== Sus scrofa septin-11 isoform X8 (XP_005666843.1) ==

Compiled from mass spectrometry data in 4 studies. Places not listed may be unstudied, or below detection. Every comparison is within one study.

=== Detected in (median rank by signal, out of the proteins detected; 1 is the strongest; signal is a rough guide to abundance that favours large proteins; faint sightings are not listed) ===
muscle satellite cells [#410 of 2700 (1 study)]
mandibular alveolar bone [#220 of 400 (1 study)]
maxillary alveolar bone [#240 of 430 (1 study)]
skeletal muscle [#660 of 1800 (2 studies, 520 to 790)]
heart [#730 of 1700 (1 study)]

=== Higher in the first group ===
DMD exon 52 deletion vs wild type, younger than 1 week — skeletal muscle of domestic pigs — 1.6× (n=4)